== Acetyltransferase component of pyruvate dehydrogenase complex (Os06g0499900) in Oryza sativa ==

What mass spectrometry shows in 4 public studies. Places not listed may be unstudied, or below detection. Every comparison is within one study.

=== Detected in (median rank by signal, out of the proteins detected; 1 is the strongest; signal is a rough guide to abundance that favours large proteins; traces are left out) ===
- seedling [#990 of 4200 (1 study)]
- leaf [#2300 of 8200 (2 studies, 1000 to 3600)]
- shoot (Oryza sativa with Rhizoctonia solani) [#1900 of 4300 (1 study)]
- shoot [#2000 of 4300 (1 study)]